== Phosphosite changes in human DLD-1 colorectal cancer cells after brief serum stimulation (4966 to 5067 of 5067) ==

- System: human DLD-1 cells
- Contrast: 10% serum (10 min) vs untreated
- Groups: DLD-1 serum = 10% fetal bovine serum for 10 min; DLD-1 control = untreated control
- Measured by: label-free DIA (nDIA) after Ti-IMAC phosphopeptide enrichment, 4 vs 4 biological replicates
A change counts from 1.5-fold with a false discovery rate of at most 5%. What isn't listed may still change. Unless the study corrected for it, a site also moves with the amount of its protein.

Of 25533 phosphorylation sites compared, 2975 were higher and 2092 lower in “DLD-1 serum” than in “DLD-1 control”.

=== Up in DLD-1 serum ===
- WASHC2A S1114, WASH complex subunit 2A [Q641Q2]; 1.5×
- PRKD2 S710, Serine/threonine-protein kinase D2 [Q9BZL6]; 1.5×
- MRTFA S156, Myocardin-related transcription factor A [Q969V6]; 1.5×
- MTUS1 S1224, Microtubule-associated tumor suppressor 1 [Q9ULD2]; 1.5×
- HNRNPK S379, Heterogeneous nuclear ribonucleoprotein K [P61978]; 1.5×
- POR S63, NADPH--cytochrome P450 reductase [P16435]; 1.5×
- ATF7 T101, Cyclic AMP-dependent transcription factor ATF-7 [P17544]; 1.5×
- LUC7L2 S18, Putative RNA-binding protein Luc7-like 2 [Q9Y383]; 1.5×
- SYTL2 S344, Synaptotagmin-like protein 2 [Q9HCH5]; 1.5×
- SYBU S214, Syntabulin [Q9NX95]; 1.5×
- RBM27 T447, RNA-binding protein 27 [Q9P2N5]; 1.5×
- ECT2 S406, Protein ECT2 [Q9H8V3]; 1.5×
- GIGYF1 S638, GRB10-interacting GYF protein 1 [O75420]; 1.5×
- PRSS46P S13, Putative serine protease 46 [E5RG02]; 1.5×
- EPHA2 Y575, Ephrin type-A receptor 2 [P29317]; 1.5×
- LRRC1 S456, Leucine-rich repeat-containing protein 1 [Q9BTT6]; 1.5×
- DNAJC9 S109, DnaJ homolog subfamily C member 9 [Q8WXX5]; 1.5×
- ITPRID2 T287, Protein ITPRID2 [P28290]; 1.5×
- PCF11 T187, Pre-mRNA cleavage complex 2 protein Pcf11 [O94913]; 1.5×
- AEBP2 S206, Zinc finger protein AEBP2 [Q6ZN18]; 1.5×
- ANKLE2 S268, Ankyrin repeat and LEM domain-containing protein 2 [Q86XL3]; 1.5×
- ZBTB21 S714, Zinc finger and BTB domain-containing protein 21 [Q9ULJ3]; 1.5×
- SPECC1 S134, Cytospin-B [Q5M775]; 1.5×
- TNIK S640, TRAF2 and NCK-interacting protein kinase [Q9UKE5]; 1.5×
- PUM1 S75, Pumilio homolog 1 [Q14671]; 1.5×
- MARCKSL1 S104, MARCKS-related protein [P49006]; 1.5×
- TNKS1BP1 S1138, 182 kDa tankyrase-1-binding protein [Q9C0C2]; 1.5×
- PLEKHA5 S120, Pleckstrin homology domain-containing family A member 5 [Q9HAU0]; 1.5×
- CRK Y221, Adapter molecule crk [P46108]; 1.5×
- TBC1D9B S1241, TBC1 domain family member 9B [Q66K14]; 1.5×
- MTMR6 S611, Phosphatidylinositol-3,5-bisphosphate 3-phosphatase MTMR6 [Q9Y217]; 1.5×
- CTU2 S419, Cytoplasmic tRNA 2-thiolation protein 2 [Q2VPK5]; 1.5×
- KIAA1671 S1786, Uncharacterized protein KIAA1671 [Q9BY89]; 1.5×
- PHC1 T922, Polyhomeotic-like protein 1 [P78364]; 1.5×
- MKI67 S1131, Proliferation marker protein Ki-67 [P46013]; 1.5×
- TCF3 S139, Transcription factor E2-alpha [P15923]; 1.5×
- PRIMPOL S255, DNA-directed primase/polymerase protein [Q96LW4]; 1.5×
- FOXK1 S445, Forkhead box protein K1 [P85037]; 1.5×
- PEX1 S1211, Peroxisomal ATPase PEX1 [O43933]; 1.5×
- SPHK2 S387, Sphingosine kinase 2 [Q9NRA0]; 1.5×
- KRT8 S478, Keratin, type II cytoskeletal 8 [P05787]; 1.5×
- POF1B S98, Protein POF1B [Q8WVV4]; 1.5×
- PLEKHN1 S35, Pleckstrin homology domain-containing family N member 1 [Q494U1]; 1.5×
- CDK5 Y15, Cyclin-dependent kinase 5 [Q00535]; 1.5×
- LSR T501, Lipolysis-stimulated lipoprotein receptor [Q86X29]; 1.5×
- PI4KA S257, Phosphatidylinositol 4-kinase alpha [P42356]; 1.5×
- SCRIB S1378, Protein scribble homolog [Q14160]; 1.5×
- SKA3 S110, Spindle and kinetochore-associated protein 3 [Q8IX90]; 1.5×
- DENND4C S1278, DENN domain-containing protein 4C [Q5VZ89]; 1.5×
- LIMCH1 S681, LIM and calponin homology domains-containing protein 1 [Q9UPQ0]; 1.5×
- TAF9B S147, Transcription initiation factor TFIID subunit 9B [Q9HBM6]; 1.5×
- DLG5 S1666, Disks large homolog 5 [Q8TDM6]; 1.5×
- CAMSAP3 S554, Calmodulin-regulated spectrin-associated protein 3 [Q9P1Y5]; 1.5×
- PHLDB2 S980, Pleckstrin homology-like domain family B member 2 [Q86SQ0]; 1.5×
- MBD1 S518, Methyl-CpG-binding domain protein 1 [Q9UIS9]; 1.5×
- EIF3I S238, Eukaryotic translation initiation factor 3 subunit I [Q13347]; 1.5×
- PCBP1 S231, Poly(rC)-binding protein 1 [Q15365]; 1.5×
- LMNB2 T23, Lamin-B2 [Q03252]; 1.5×
- LMNB2 S37, Lamin-B2 [Q03252]; 1.5×
- CIC S1082, Protein capicua homolog [Q96RK0]; 1.5×
- MET S990, Hepatocyte growth factor receptor [P08581]; 1.5×
- BPTF S2098, Nucleosome-remodeling factor subunit BPTF [Q12830]; 1.5×
- BMAL1 S42, Basic helix-loop-helix ARNT-like protein 1 [O00327]; 1.5×
- EML3 T881, Echinoderm microtubule-associated protein-like 3 [Q32P44]; 1.5×
- MPRIP S619, Myosin phosphatase Rho-interacting protein [Q6WCQ1]; 1.5×
- PBRM1 S498, Protein polybromo-1 [Q86U86]; 1.5×
- ELF2 S107, ETS-related transcription factor Elf-2 [Q15723]; 1.5×
- SARG S385, Specifically androgen-regulated gene protein [Q9BW04]; 1.5×
- NUMB S438, Protein numb homolog [P49757]; 1.5×
- FLNA T2336, Filamin-A [P21333]; 1.5×
- PRKD2 S876, Serine/threonine-protein kinase D2 [Q9BZL6]; 1.5×
- MACF1 S6967, Microtubule-actin cross-linking factor 1, isoforms 1/2/3/4/5 [Q9UPN3]; 1.5×
- SRPK2 S494, SRSF protein kinase 2 [P78362]; 1.5×
- TRIM24 S667, Transcription intermediary factor 1-alpha [O15164]; 1.5×
- DENND4C S1184, DENN domain-containing protein 4C [Q5VZ89]; 1.5×
- RAB3GAP2 S450, Rab3 GTPase-activating protein non-catalytic subunit [Q9H2M9]; 1.5×
- ARK2N S66, Protein ARK2N [Q96B23]; 1.5×
- INCENP S214, Inner centromere protein [Q9NQS7]; 1.5×
- MDC1 S1775, Mediator of DNA damage checkpoint protein 1 [Q14676]; 1.5×
- WIPI2 S413, WD repeat domain phosphoinositide-interacting protein 2 [Q9Y4P8]; 1.5×
- CEP192 S1755, Centrosomal protein of 192 kDa [Q8TEP8]; 1.5×
- PLEKHA6 S808, Pleckstrin homology domain-containing family A member 6 [Q9Y2H5]; 1.5×
- RBM15B S562, Putative RNA-binding protein 15B [Q8NDT2]; 1.5×
- NIPBL S274, Nipped-B-like protein [Q6KC79]; 1.5×
- EPB41L1 T33, Band 4.1-like protein 1 [Q9H4G0]; 1.5×
- MTUS1 S1268, Microtubule-associated tumor suppressor 1 [Q9ULD2]; 1.5×
- SEC16A S589, Protein transport protein Sec16A [O15027]; 1.5×
- SLC20A2 S268, Sodium-dependent phosphate transporter 2 [Q08357]; 1.5×
- TASOR2 S2037, Protein TASOR 2 [Q5VWN6]; 1.5×
- EEIG1 S373, Early estrogen-induced gene 1 protein [Q5T9C2]; 1.5×
- CDCA7L S261, Cell division cycle-associated 7-like protein [Q96GN5]; 1.5×
- SREBF1 S117, Sterol regulatory element-binding protein 1 [P36956]; 1.5×
- ILF3 T504, Interleukin enhancer-binding factor 3 [Q12906]; 1.5×
- DOCK5 S1671, Dedicator of cytokinesis protein 5 [Q9H7D0]; 1.5×
- RAPH1 T1153, Ras-associated and pleckstrin homology domains-containing protein 1 [Q70E73]; 1.5×
- PNPLA6 S420, Patatin-like phospholipase domain-containing protein 6 [Q8IY17]; 1.5×
- CABLES1 T415, CDK5 and ABL1 enzyme substrate 1 [Q8TDN4]; 1.5×
- TPX2 S738, Targeting protein for Xklp2 [Q9ULW0]; 1.5×
- PDLIM5 S137, PDZ and LIM domain protein 5 [Q96HC4]; 1.5×
- NHS S471, Actin remodeling regulator NHS [Q6T4R5]; 1.5×
- TRMT1L S707, tRNA (guanine(27)-N(2))-dimethyltransferase [Q7Z2T5]; 1.5×
- CLN3 S12, Battenin [Q13286]; 1.5×